# Felis catus PSMC5, Proteasome 26S subunit, ATPase 5 [A0ABI7XDB5]

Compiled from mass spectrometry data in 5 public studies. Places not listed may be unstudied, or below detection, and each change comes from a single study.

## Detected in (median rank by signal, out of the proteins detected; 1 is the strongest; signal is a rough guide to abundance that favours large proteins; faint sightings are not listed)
  brain | rank 300 of 1300 (1 study)
  renal cortex | rank 520 of 2600 (1 study)
  renal medulla | rank 560 of 2400 (1 study)
  oocytes | rank 740 of 3200 (1 study)
  blood serum | rank 880 of 1600 (1 study)
  skeletal muscle | rank 1100 of 2100 (1 study)